## Homo sapiens ZDHHC20 – Palmitoyltransferase ZDHHC20

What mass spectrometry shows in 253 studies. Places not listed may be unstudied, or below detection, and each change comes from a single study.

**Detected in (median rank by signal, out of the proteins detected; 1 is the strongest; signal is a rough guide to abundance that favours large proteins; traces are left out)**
  AGS cells: #960 of 5300 (3 studies, 940 to 3600)
  blood: #1000 of 3400 (1 study)
  temporal artery: #1200 of 4200 (1 study)
  entorhinal cortex: #1500 of 4800 (1 study)
  LNCaP AI cells: #2000 of 6700 (1 study)
  brainstem: #1600 of 4000 (1 study)
  LX-2 cells: #2400 of 7300 (2 studies, 1700 to 3100)
  Ewing sarcoma cells: #2500 of 7300 (1 study)
  CHME3 cells: #1900 of 3800 (1 study)
  CD4+ T cells: #2700 of 7700 (1 study)
  pheochromocytoma cells: #1900 of 3600 (1 study)
  MKN45 cells: #1600 of 2400 (1 study)
  sperm: #2400 of 5000 (3 studies, 2200 to 3200)
  IMR-90 cells: #2900 of 7500 (1 study)
  WM239A cells: #2900 of 7200 (1 study)
  Ishikawa cells: #2900 of 6800 (1 study)
  SNU-C5 cells (Homo sapiens with Escherichia coli): #3400 of 9100 (1 study)
  SW480 cells: #3000 of 6900 (5 studies, 2200 to 4400)
  colorectal tumor: #3300 of 8000 (2 studies, 2700 to 3900)
  pleura: #2800 of 5500 (1 study)
  SNU-C5 cells: #3300 of 8000 (1 study)
  SNU-387 cells: #3000 of 6300 (2 studies, 1300 to 4700)
  HCT-15 cells: #2900 of 5900 (2 studies, 2800 to 3100)
  AML cells: #3200 of 6600 (1 study)
  Panc-1 cells: #3400 of 7200 (4 studies, 1300 to 5200)
  A549-ACE2 cells: #3200 of 6300 (1 study)
  A2780 cells: #3300 of 6300 (2 studies, 3200 to 3300)
  GP2d cells: #3200 of 6200 (1 study)
  intestinal organoid monolayers (Homo sapiens with microbial community): #3300 of 6300 (1 study)
  OV231 cells: #3500 of 7200 (1 study)
  Flp-In T-REx 293 cells: #3800 of 8300 (1 study)
  A673 cells: #3300 of 6300 (1 study)
  A549-ACE2 cells (Homo sapiens with Severe acute respiratory syndrome coronavirus 2): #3300 of 6300 (1 study)
  CD8+ CAR-T cells: #3300 of 6400 (1 study)
  HEK293 cells: #3700 of 8100 (6 studies, 2500 to 6100)
  white matter: #3100 of 5200 (2 studies, 1800 to 4300)
  DLD-1 cells: #4000 of 8900 (3 studies, 2500 to 4900)
  BT-549 cells: #3600 of 7200 (2 studies, 3300 to 3900)
  Flp-In 293 cells: #3800 of 7700 (1 study)
  occipital artery: #2800 of 4200 (1 study)
  colon organoids: #3800 of 7500 (1 study)
  HT-29 cells: #3800 of 7500 (5 studies, 2400 to 5200)
  2-cell embryo: #3400 of 6100 (1 study)
  KM12C cells: #3600 of 6800 (1 study)
  colorectal cancer organoids: #3500 of 6200 (1 study)
  CA1 region of hippocampus: #3200 of 5300 (1 study)
  LM2 cells: #3900 of 7400 (1 study)
  cerebral cortex: #3500 of 6100 (2 studies, 3300 to 3800)
  LS174T cells: #3500 of 6000 (1 study)
  monocyte-derived macrophages: #3300 of 5000 (2 studies, 2700 to 3900)
  prostate cancer cells: #4500 of 9600 (1 study)
  MelJuSo cells: #3800 of 6700 (1 study)
  proximal tubular epithelial cells: #3700 of 6400 (1 study)
  KM12SM cells: #3800 of 6700 (1 study)
  iPSC-derived astrocytes: #3900 of 6900 (2 studies)
  embryoid bodies: #4600 of 9500 (1 study)
  CD4+ CAR-T cells: #3400 of 5100 (1 study)
  SW1463 cells: #4400 of 8600 (1 study)
  MCF-7 cells: #4200 of 7800 (10 studies, middle half 3900 to 4800)
  H441 cells: #4200 of 7700 (2 studies, 3600 to 4800)
  A375 cells: #4200 of 8000 (3 studies, 1900 to 5200)
  gastric cancer cell lines: #4100 of 7500 (1 study)
  thoracic aorta: #3900 of 6800 (1 study)
  brain microvascular endothelial cells: #3900 of 6500 (2 studies, 3700 to 4100)
  PC-3 cells: #4300 of 7900 (2 studies, 3400 to 5300)
  germinal vesicle oocytes: #3800 of 6000 (1 study)
  embryonic stem cells: #4200 of 7200 (3 studies, 3300 to 5600)
  temporal cortex: #3600 of 5300 (1 study)
  melanoma cells: #4200 of 7400 (1 study)
  astrocytes: #3700 of 5600 (1 study)
  HEK293T cells: #4800 of 9600 (3 studies, 4700 to 6900)
  blood neutrophils: #3500 of 5000 (1 study)
  ARPE-19 cells: #4500 of 8300 (1 study)
  T cells: #3600 of 5100 (1 study)
  astrocytes (Homo sapiens with Human immunodeficiency virus 1 with Severe acute respiratory syndrome coronavirus 2): #3800 of 5600 (1 study)
  ovarian clear cell carcinoma cells: #4000 of 6100 (1 study)
  MIA PaCa-2 cells: #4700 of 8600 (1 study)
  lymphoma cell lines: #4800 of 9100 (1 study)
  THP-1 cells: #3900 of 6000 (1 study)
  colon goblet cells: #4200 of 6800 (1 study)
  SU.86.86 cells: #4600 of 7900 (1 study)
  induced pluripotent stem cells: #4600 of 7800 (5 studies, 2600 to 5100)
  hepatic stellate cells: #4100 of 6400 (1 study)
  placenta barrier model: #4400 of 7000 (1 study)
  MCF7 and T47D cells: #4500 of 7400 (1 study)
  foreskin fibroblasts: #4400 of 7200 (1 study)
  mesangial cells: #4300 of 6800 (1 study)
  Huh7 cells (Homo sapiens with SARS coronavirus): #4200 of 6500 (1 study)
  Huh7 cells: #4600 of 7800 (6 studies, 2700 to 6600)
  T47D cells: #4400 of 6900 (1 study)
  HCT116 cells: #4500 of 7300 (8 studies, middle half 3800 to 5300)
  U2OS cells: #4800 of 8300 (2 studies, 3800 to 5800)
  DU145 cells: #4100 of 6000 (1 study)
  HT-1080 cells: #4900 of 8500 (2 studies, 4400 to 5400)
  HAP1 cells: #4500 of 7200 (3 studies, 3600 to 4600)
  MCF10A cells: #4800 of 8300 (2 studies, 3900 to 5800)
  urothelial cells (Homo sapiens with BK polyomavirus): #4600 of 7500 (1 study)
  SW620 cells: #4500 of 7200 (2 studies, 4300 to 4800)
  LNCaP cells: #4700 of 7700 (2 studies, 3300 to 6000)
  trophectoderm-like cells: #5000 of 8600 (1 study)
  HepG2 cells: #4700 of 7700 (7 studies, 3600 to 6200)
  NCI-H1568 cells: #4500 of 7200 (1 study)
  MV4-11 cells: #4600 of 7400 (3 studies, 4200 to 5600)
  osteoblasts: #4500 of 7100 (1 study)
  BT-20 cells: #4900 of 8100 (1 study)
  MDA-MB-231 cells: #5200 of 9300 (5 studies, 4000 to 6200)
  HPAC cells: #4200 of 6100 (1 study)
  HFFF-TERT fibroblasts (Homo sapiens with human cytomegalovirus): #4600 of 7300 (1 study)
  Jurkat cells: #4400 of 6500 (5 studies, 3800 to 5700)
  iPSC-derived microglia: #4400 of 6500 (1 study)
  glioma stem cells: #5100 of 8500 (2 studies, 3200 to 6900)
  liver metastasis: #4600 of 7000 (1 study)
  A549 cells: #4800 of 7400 (6 studies, 2300 to 6000)
  HUVEC: #5200 of 8900 (2 studies, 4800 to 5700)
  hESC-derived organoids: #4700 of 7200 (1 study)
  kidney tubular epithelial cells: #5300 of 9200 (1 study)
  RKO cells: #4700 of 7100 (2 studies, 4500 to 4900)
  synovial membrane: #4700 of 7000 (1 study)
  cultured breast cell line: #4700 of 6900 (1 study)
  renal proximal tubular epithelial cells (Homo sapiens with BK polyomavirus): #4800 of 7500 (1 study)
  A549 cells (Homo sapiens with Influenza A virus): #5200 of 8600 (1 study)
  ovarian tumor: #5300 of 8900 (1 study)
  fibroblasts: #4900 of 7600 (1 study)
  LS1034 cells: #5000 of 7900 (1 study)
  prostate cancer organoids: #4800 of 7100 (1 study)
  1BR3-hTERT cells: #4900 of 7400 (1 study)
  transplanted colon organoids: #4700 of 6700 (1 study)
  renal proximal tubular epithelial cells: #5000 of 7500 (1 study)
  urothelial cells: #5000 of 7500 (1 study)
  NALM-6 cells: #5200 of 8100 (1 study)
  valve interstitial cells: #5000 of 7600 (1 study)
  lung: #5400 of 8800 (1 study)
  microglia: #4900 of 7200 (1 study)
  LS180 cells: #6100 of 11000 (1 study)
  Calu-3 cells: #5100 of 7400 (2 studies, 5000 to 5200)
  prefrontal cortex: #5500 of 8500 (1 study)
  MDA-MB-468 cells: #6200 of 11000 (1 study)
  NCI-H1975 cells: #5400 of 7900 (1 study)
  T-REx-293 cells: #5700 of 8900 (1 study)
  brain endothelial cells: #5600 of 8500 (1 study)
  kidney endothelial cells: #5600 of 8500 (1 study)
  liver endothelial cells: #5600 of 8400 (1 study)
  lung endothelial cells: #5700 of 8500 (1 study)
  aortic endothelial cells: #5900 of 8600 (1 study)
  blood outgrowth endothelial cells: #5800 of 8300 (1 study)
  SK-MEL-28 cells: #6600 of 11000 (1 study)
  NCI-H660 cells: #6300 of 9500 (1 study)
  Merkel cell carcinoma xenograft tumor (Homo sapiens with Mus musculus): #6700 of 11000 (1 study)
  1321N1 cells: #6800 of 11000 (1 study)
  iPSC-derived cardiomyocytes: #6900 of 11000 (1 study)

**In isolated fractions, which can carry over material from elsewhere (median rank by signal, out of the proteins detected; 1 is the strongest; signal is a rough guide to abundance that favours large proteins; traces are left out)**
  HEK293T cells, lysosomes: #600 of 2700 (1 study)
  P493-6 cells, membranes: #640 of 2700 (1 study)
  A549 cells, late endosomes (Homo sapiens with Influenza A virus): #1100 of 7200 (1 study)
  MRC-5 cells, membranes: #730 of 2800 (1 study)
  myoblasts, membranes: #780 of 3000 (1 study)
  A549 cells, early endosomes (Homo sapiens with Influenza A virus): #1300 of 7400 (1 study)
  vascular smooth muscle cells, extracellular vesicles: #960 of 3900 (1 study)

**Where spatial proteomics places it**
  plasma membrane: Flp-In 293 cells, HFFF2 cells, fibroblasts, HEK293 cells
  endoplasmic reticulum, including peroxisome: HCC827 cells, NCI-H322 cells, U251 cells

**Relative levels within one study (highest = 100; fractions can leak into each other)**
  pleura cancer cell lines 100, large intestine cancer cell lines 87, prostate cancer cell lines 87, stomach cancer cell lines 85, down to haematopoietic and lymphoid cancer cell lines 30
  BT-549 cells 100, MCF7 cells 92, LCC2 cells 80, HCC1187 cells 71, down to SK-BR-3 cells 35
  COG-LL-317 cells 100, TALL-104 cells 70, COG-LL-394h cells 69, MOLT-16 cells 66, down to MN-60 cells 24
  GIN31 cells membranes 100, GIN8 cells membranes 84, astrocytes membranes 48, GIN28 cells membranes 41
  fractions of neural stem cells: nucleus 100, whole 55, cytosol 44
  NOMO-1 cells 100, MOLM-16 cells 81, K562 cells 32
  fractions of MDA-MB-231 cells: small extracellular vesicles 100, large extracellular vesicles 92, blebbisomes 65, motile vesicles 34

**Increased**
  Torin plus ATR inhibitor vs Torin alone, in cultured human cells (FamC set): 1.5x (n=4)
  conversion into adipocyte-like cells vs non-converted fibroblasts, in normal human dermal fibroblasts cultured in vitro: 2.2x (n=6)
  chloroquine vs untreated, in human Hap1 cells: 3.1x (n=2)
  chloroquine vs untreated, both DDI2 knockout, in human Hap1 cells: 3x (n=2)
  CB093 (24 h) vs DMSO, in human HCT-116 colon cancer cells: 1.5x (n=4)
  day 9 of differentiation vs day 0 iPSCs, in human Ff-I01 iPSCs differentiated into hepatocyte-like cells in 2D culture: 1.9x (n=3)
  day 11 of differentiation vs day 0 iPSCs, in human Ff-I01 iPSCs differentiated into hepatocyte-like cells in 2D culture: 2.3x (n=3)
  day 13 of differentiation vs day 0 iPSCs, in human Ff-I01 iPSCs differentiated into hepatocyte-like cells in 2D culture: 2.5x (n=3)
  day 17 of differentiation vs day 0 iPSCs, in human Ff-I01 iPSCs differentiated into hepatocyte-like cells in 2D culture: 2.1x (n=2)
  day 21 of differentiation vs day 0 iPSCs, in human Ff-I01 iPSCs differentiated into hepatocyte-like cells in 2D culture: 2x (n=3)
  pitavastatin (24 h) vs DMSO, in BRAF-inhibitor resistant cells, in human K029A melanoma cells: 1.4x (n=3)
  chronic BRAF-inhibitor resistant vs parental, both DMSO-treated, in human K029A melanoma cells: 1.9x (n=3)
  MYLIP knockdown vs non-targeting control, in lysosomes isolated by Lyso-IP from human K562 CRISPRi cells (total lysosomal extract): 1.6x (n=3)
  ATP6V1E1 knockdown vs non-targeting control, in lysosomes isolated by Lyso-IP from human K562 CRISPRi cells (total lysosomal extract): 1.9x (n=3)
  50 µM forskolin (24 h) vs ethanol solvent control, in human KGN granulosa tumor cells: 1.8x (n=3)
  PLXNB2 siRNA knockdown vs control siRNA, both as clusters, in human MDA-MB-231 breast cancer cells: 2x (n=3)
  palbociclib (7 days) vs DMSO, in serum-containing medium, in human MDA-MB-231 breast cancer cells: 1.4x (n=2)
  hydroxychloroquine vs water control, in human MIA PaCa-2 pancreatic cancer cells: quantified only in HCQ (n=3)
  M1 polarization (LPS + IFN-gamma) vs M2 polarization (IL-4 + IL-13), in in vitro polarized macrophages derived from blood monocytes of healthy donors: 3.6x (n=3)
  CAF-induced MDSC vs immature dendritic cells, in monocyte-derived myeloid cells from healthy human blood donors: quantified only in CAF-induced MDSC (n=3)
  EZH2 inhibitor vs DMSO, in human OCI-Ly7 diffuse large B cell lymphoma cells: 1.8x (n=4)
  JWJ-01-306 (3 days) vs DMSO, in human pancreatic ductal adenocarcinoma cells: 6.6x (n=3)
  sotorasib (5 days) vs DMSO, in human pancreatic ductal adenocarcinoma cells: 4.2x (n=3)
  day 59 duct-like organoids vs day 13 pancreatic progenitors, in pancreatic cells differentiated in vitro from human embryonic stem cell line HUES8: 2.1x (n=3)
  5 uM brequinar (24 h) vs DMSO, in human PaTu-8988T pancreatic cancer cells: 1.6x (n=3)
  chloroquine vs untreated, in small extracellular vesicles from human triple-negative breast cancer cells: 1.5x (n=3)

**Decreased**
  PeS-9 (4 µM, 48 h) vs DMSO vehicle, in human 22Rv1 prostate cancer cells: 2.7x (n=3)
  ITM2B knockdown vs control, in migrasomes purified from human 786-O renal carcinoma cells: 1.6x (n=3)
  bleomycin (60 ug/mL, 72 h) vs DMSO control, in human A549 lung adenocarcinoma cells: 1.7x (n=5)
  influenza A virus infection (18 h) vs mock, in human A549 cells: 1.7x (n=3)
  cisplatin vs dimethylformamide vehicle, in human A549 lung carcinoma cells: 1.5x (n=5)
  triple-negative breast tumor vs matched adjacent non-tumor tissue, in surgically resected breast tissue from patients with triple-negative breast cancer: 1.9x (n=9)
  cortical organoids (IDMA medium) vs undifferentiated iPSCs, in 10-week cortical organoids differentiated from human induced pluripotent stem cells vs human induced pluripotent stem cells (UCLiOO017-A-1 line): quantified only in iPSC (n=3)
  60 days of differentiation vs undifferentiated stem cells, in human neocortex-derived neuroepithelial stem cell cultures: 3x (n=3)
  120 days of differentiation vs undifferentiated stem cells, in human neocortex-derived neuroepithelial stem cell cultures: 1.9x (n=2)
  rosiglitazone vs solvent control, in adipocytes differentiated in culture from stromal vascular fraction cells of human subcutaneous adipose tissue: 1.6x (n=7)
  embryoid bodies vs iPSCs, in embryoid bodies differentiated from human hi12 iPSCs vs human hi12 induced pluripotent stem cells: 1.6x (n=3)
  5 µM FRB56 vs untreated, in patient-derived GNS166 glioma stem cells cultured as adherent neural stem cell cultures: 1.6x (n=4)
  auxin-induced UPF1 depletion (24 h) vs DMSO, in human HCT116 cells with auxin-inducible degron-tagged UPF1: 1.5x (n=4)
  hypoxia (1% O2, 1 week) vs normoxia (21% O2), in human HEK293 wild-type cells: 1.5x (n=3)
  doxycycline-induced SPG7 E409Q vs uninduced (DMSO), in human HEK cells with inducible His-tagged SPG7: 1.7x (n=5)
  TSPAN2 overexpression vs CD63 overexpression, in extracellular vesicles from human HEK-293T cells: 2.6x (n=3)
  FOXRED1 knockout vs wild type, in human HEK293T cells: 2.2x (n=3)
  TIMMDC1 knockout vs wild type, in human HEK293T cells: 1.7x (n=3)
  MARCHF6 knockout vs non-targeting control, in human HEK293T cells: 1.3x (n=3)
  venetoclax-azacitidine resistant subline vs parental, in human HL-60 acute myeloid leukemia cells: 1.7x (n=4)
  narciclasine (24 h) vs DMSO, in human HMC3 microglial cells: 1.7x (n=3)
  replicative senescent vs proliferative, in NP-40-insoluble fraction of human IMR90 lung fibroblasts: 1.6x (n=4)
  replicative senescent vs proliferative, both ATP-supplemented, in NP-40-insoluble fraction of human IMR90 lung fibroblasts: 1.9x (n=4)
  Inflachromene (5 days) vs untreated, in proliferative early-passage human IMR90 lung fibroblasts: 1.7x (n=3)
  hydrogen peroxide (2 h, lysed 24 h later) vs untreated, in proliferative early-passage human IMR90 lung fibroblasts: 1.7x (n=3)
  induced hepatocytes vs iPSCs, both control, in induced hepatocytes differentiated from human iPSCs in culture vs human induced pluripotent stem cells: 2.9x (n=5)
  day 2 vs day 0 of neuronal differentiation, in H9 human embryonic stem cells differentiating into induced neurons by NGN2 induction: 1.9x (n=2)
  day 4 vs day 0 of neuronal differentiation, in H9 human embryonic stem cells differentiating into induced neurons by NGN2 induction: 2.6x (n=2)
  day 6 vs day 0 of neuronal differentiation, in H9 human embryonic stem cells differentiating into induced neurons by NGN2 induction: 2.5x (n=2)
  day 8 vs day 0 of neuronal differentiation, in H9 human embryonic stem cells differentiating into induced neurons by NGN2 induction: 2.8x (n=2); this study has 2 more such comparisons
  day 7 of neuronal induction vs undifferentiated iPSCs, in human iPSC-derived cells carrying doxycycline-inducible NGN2, cultured feeder-free: quantified only in iPSC (n=3)
  day 14 of neuronal induction vs undifferentiated iPSCs, in human iPSC-derived cells carrying doxycycline-inducible NGN2, cultured feeder-free: 4.3x (n=3)
  day 3 of neuronal differentiation vs undifferentiated iPSCs, in human KOLF2.1J iPSCs differentiated into neurons in culture: 3.1x (n=5)
  MALAT1 knockdown vs negative control, in human LM3 hepatocellular carcinoma cells: quantified only in control (n=3)
  TR-57 (150 nM, 48 h) vs DMSO vehicle, in human MDA-MB-231 triple-negative breast cancer cells: 1.7x (n=11)
  SW620 vs SW480 cells, in human SW620 colorectal adenocarcinoma cells vs human SW480 colorectal adenocarcinoma cells: 1.3x (n=3)
  heat-inactivated MVA (12 h) vs mock-infected (12 h), in PMA-differentiated human THP-1 macrophages: 1.3x (n=2)
  aging vs control, in human WI-38 fibroblast cells: 1.8x

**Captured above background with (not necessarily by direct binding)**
  wild-type KRAS PhastID pull-down vs no-bait control, in PhastID proximity-labeling streptavidin pull-downs from human A549 cells: 72x (n=3)
  KRAS G12C PhastID pull-down vs no-bait control, in PhastID proximity-labeling streptavidin pull-downs from human A549 cells: 53x (n=3)
  KRAS G12D PhastID pull-down vs no-bait control, in PhastID proximity-labeling streptavidin pull-downs from human A549 cells: 43x (n=3)
  KRAS G12V PhastID pull-down vs no-bait control, in PhastID proximity-labeling streptavidin pull-downs from human A549 cells: 20x (n=3)
  CD9-TurboID vs cytosolic TurboID, 30 min biotin, in streptavidin pull-downs of biotinylated proteins from CD9-knockout human A549 lung epithelial cells: quantified only in CD9 uninfected 30 min (n=3)
  CD9-TurboID vs cytosolic TurboID, 60 min biotin, in streptavidin pull-downs of biotinylated proteins from CD9-knockout human A549 lung epithelial cells: quantified only in CD9 uninfected 60 min (n=3)
  CD9-TurboID vs cytosolic TurboID, 240 min biotin, in streptavidin pull-downs of biotinylated proteins from CD9-knockout human A549 lung epithelial cells: quantified only in CD9 uninfected 240 min (n=3)
  EGFP-MAST1 truncation mast27 pull-down vs EGFP alone, in GFP-Trap pull-downs from human HEK293 cells overexpressing EGFP-tagged constructs: quantified only in MAST1 trunc 27 (n=3)
  EGFP-MAST1 truncation mast116 pull-down vs EGFP alone, in GFP-Trap pull-downs from human HEK293 cells overexpressing EGFP-tagged constructs: quantified only in MAST1 trunc 116 (n=3)
  EGFP-MAST1 truncation mast168 pull-down vs EGFP alone, in GFP-Trap pull-downs from human HEK293 cells overexpressing EGFP-tagged constructs: quantified only in MAST1 trunc 168 (n=3)
  TurboID-TMEM192 vs cytosolic TurboID-NES, both after starvation and replenishment, in streptavidin pull-downs of biotinylated proteins from human Flp-In T-REx 293 cells expressing TurboID fusions: quantified only in TMEM192 replenished (n=3)
  10 uM Rabazi probe vs 10 uM rabeprazole without azide, in probe-labelling pull-downs from human HEK293 MSR cells: 4.1x (n=3)
  ZDHHC20(Y181G) vs wild-type ZDHHC20, both labelled with 18-Bz probe, in probe-labelled, click-enriched proteins from human HEK293T cells overexpressing ZDHHC20: 4.1x (n=4)
  with hydroxylamine vs without hydroxylamine, in acyl-biotin exchange pull-downs from human HEK293T cells: quantified only in with hydroxylamine (n=2)
  late endosome/lysosome APEX2 (LAMTOR1) vs cytosolic APEX2 (NES), in streptavidin pull-downs of APEX2-biotinylated proteins from human HEK293T cells: 9.2x (n=3)
  Flag-UBL3 pull-down vs Flag empty vector, in anti-FLAG pull-downs from human MDA-MB-231 cells: quantified only in Flag-UBL3 (n=3)
  Flag-UBL3 pull-down vs Flag-UBL3 C113/114A mutant pull-down, in anti-FLAG pull-downs from human MDA-MB-231 cells: quantified only in Flag-UBL3 (n=3)
  ZDHHC20(Y181G) vs wild-type ZDHHC20, both labelled with 18-Bz probe, in probe-labelled, click-enriched proteins from human MDA-MB-231 cells overexpressing ZDHHC20: 29x (n=4)
  673A-MA probe pull-down vs DMSO no-probe control, in streptavidin pull-downs from human cells with doxycycline-induced NRAS Q61R expression after 14 days of senescence induction: quantified only in 673A-MA probe (n=4)
  ZDHHC20(Y181G) vs wild-type ZDHHC20, both labelled with 18-Bz probe, in probe-labelled, click-enriched proteins from human PANC-1 cells overexpressing ZDHHC20: 14x (n=4)

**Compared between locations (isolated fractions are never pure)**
  membrane/organelle fraction vs cytosol, resting cells, in Homo sapiens CD4+ T cells: 4.7x higher (n=3)
  exomeres vs extracellular vesicle pellet, 2D culture, in conditioned medium of human DiFi colorectal cancer cells: quantified only in EV pellet 2D (n=3)
  supermeres vs extracellular vesicle pellet, 2D culture, in conditioned medium of human DiFi colorectal cancer cells: quantified only in EV pellet 2D (n=3)
  non-vesicular fraction vs small EVs, in conditioned medium of human DiFi colorectal cancer cells grown in a 3D hollow-fiber bioreactor: quantified only in Small EVs (n=4)
  30,000 g pellet vs 10,000 g pellet, in extracellular vesicles from conditioned medium of human Jurkat cells: 1.6x higher (n=3)
  100,000 g pellet vs 10,000 g pellet, in extracellular vesicles from conditioned medium of human Jurkat cells: 2.3x higher (n=3)
  MoVes vs small EVs, in extracellular vesicles from human MDA-MB-231 breast cancer cells: 2.6x lower (n=3)
  nucleus vs whole cell input, in human neural stem cells: 1.8x higher (n=4)
  nucleus vs cytosol, in human neural stem cells: 2.2x higher (n=4)
  extracellular vesicles vs whole cell lysate, in Homo sapiens trophectoderm stem cells: quantified only in EVs (n=6)

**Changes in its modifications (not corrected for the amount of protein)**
  S305 phosphorylation (Q5W0Z9): 10% serum (10 min) vs untreated, in human ML-1 cells: 1.8x lower (n=4)
  S305 phosphorylation (Q5W0Z9): kinase-dead DYRK1A(K188R)-SFB vs wild-type DYRK1A-SFB overexpression, in human RPE-1 retinal pigment epithelial cells: 1.3x lower (n=4)
  S315 phosphorylation (Q5W0Z9): 30 min anti-IgM stimulation vs unstimulated, both with DMSO solvent, in human BL-2 Burkitt lymphoma cells: 2.1x higher (n=2)
  S315 phosphorylation (Q5W0Z9): vvDD-IL2 vaccinia virus infection vs mock, in human PANC-1 pancreatic carcinoma cells: 1.6x higher (n=4)
  S316 phosphorylation (Q5W0Z9): 30 min anti-IgM stimulation vs unstimulated, both with DMSO solvent, in human BL-2 Burkitt lymphoma cells: 1.9x higher (n=2)
  S318 phosphorylation (Q5W0Z9): cisplatin for 24 h vs untreated, V5-CT45 cells, in human OVCAR5 ovarian cancer cells: 2.1x higher (n=4)
  S318 phosphorylation (Q5W0Z9): LB-100 (4 µM, 12 h) vs untreated, in human SW-480 colorectal adenocarcinoma cells: 1.5x higher (n=4)
  S328 phosphorylation (Q5W0Z9): vvDD-IL2 vaccinia virus infection vs mock, in human PANC-1 pancreatic carcinoma cells: 1.6x higher (n=4)
  Y312 phosphorylation (Q5W0Z9): regorafenib, selumetinib, vemurafenib and GDC-0994 combination vs vehicle, in human SW620 colorectal carcinoma cells: 1.6x higher (n=2)